**Oxysterol-binding protein (OSBP2), Gallus gallus**

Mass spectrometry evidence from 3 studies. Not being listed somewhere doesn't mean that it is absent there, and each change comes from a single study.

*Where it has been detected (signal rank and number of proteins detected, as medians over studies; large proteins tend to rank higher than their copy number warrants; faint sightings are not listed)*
- liver; no. 2200 of 5300 (1 study)
- bursa of Fabricius (Gallus gallus with Reticuloendotheliosis virus); no. 2300 of 5600 (1 study)
- brain; no. 2600 of 6300 (1 study)